== Rattus norvegicus Nptx2, Neuronal pentraxin-2 [P97738] ==

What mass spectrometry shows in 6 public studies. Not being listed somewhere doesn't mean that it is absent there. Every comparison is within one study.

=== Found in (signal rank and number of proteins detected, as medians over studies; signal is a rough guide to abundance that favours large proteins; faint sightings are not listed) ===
* lateral septum: rank 2100 of 3800 (1 study)
* neurointermediate lobe of pituitary: rank 3600 of 7400 (2 studies, 3200 to 3900)
* hippocampus: rank 3800 of 8000 (3 studies, 2800 to 4100)